ant-1.1 ADP/ATP translocase in Caenorhabditis elegans

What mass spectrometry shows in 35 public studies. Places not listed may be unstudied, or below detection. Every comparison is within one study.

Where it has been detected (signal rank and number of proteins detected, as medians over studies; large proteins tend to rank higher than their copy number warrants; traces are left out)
• intestine  #2 of 2100 (1 study)
• L4 larva  #8 of 1700 (1 study)
• gonad  #10 of 2500 (1 study)
• adult worm  #11 of 2100 (1 study)
• whole organism  #15 of 3800 (7 studies, 7 to 38)
• larva  #15 of 3300 (1 study)
• young adult  #16 of 3000 (4 studies, 6 to 39)
• dauer larva  #26 of 3100 (1 study)
• whole animal  #32 of 4300 (5 studies, 9 to 280)
• germline  #14 of 720 (1 study)
• whole body  #32 of 1800 (9 studies, middle half 12 to 51)
• whole worm  #39 of 1400 (1 study)
• whole body (Caenorhabditis elegans with Salmonella enterica)  #36 of 320 (1 study)
• embryo  #420 of 1900 (1 study)

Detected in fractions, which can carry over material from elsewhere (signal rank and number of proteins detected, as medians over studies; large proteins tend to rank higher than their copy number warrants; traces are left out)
• whole animal, polysomes  #6 of 2900 (1 study)
• whole animal, insoluble fraction  #7 of 3900 (1 study)
• whole-animal lysate, insoluble fraction  #22 of 2700 (1 study)
• whole-animal lysate, soluble fraction  #80 of 4000 (1 study)

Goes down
• single whole adult Caenorhabditis elegans worms; adult day 10 vs adult day 1: 1.8× (n=10)
• whole L1 larvae of Caenorhabditis elegans (wild type N2); UV-B (60 mJ/cm2, 6 h) vs mock treatment: 1.6× (n=5)
• whole L1 larvae of Caenorhabditis elegans lin-52(n771) mutants; UV-B (60 mJ/cm2, 6 h) vs mock treatment: 1.8× (n=5)
• soluble fraction of lysate from non-synchronized hsp-17 deletion Caenorhabditis elegans heated at 37 °C; added Sip1 vs no added chaperone: 1.7× (n=4)
• whole adult C. elegans worms; day 15 vs day 1 of adulthood, wild type: 2× (n=4)
• whole day 5 adult Caenorhabditis elegans worms; rpn-6 RNAi vs empty vector RNAi: 1.7× (n=3)

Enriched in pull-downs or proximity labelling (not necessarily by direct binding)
• streptavidin pull-downs from whole-worm lysates of Caenorhabditis elegans; SUTU-7::TurboID pull-down vs rab-3 promoter TurboID control pull-down: 6.8× (n=3)

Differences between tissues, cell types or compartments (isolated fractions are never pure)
• Caenorhabditis elegans; gonad vs intestine, single-worm tissue: 2.3× lower (n=6)
• Caenorhabditis elegans; gonad vs intestine, tissue pooled from five worms: 2.9× lower (n=4)
• Caenorhabditis elegans; gonad vs intestine: 2.2× lower (n=3)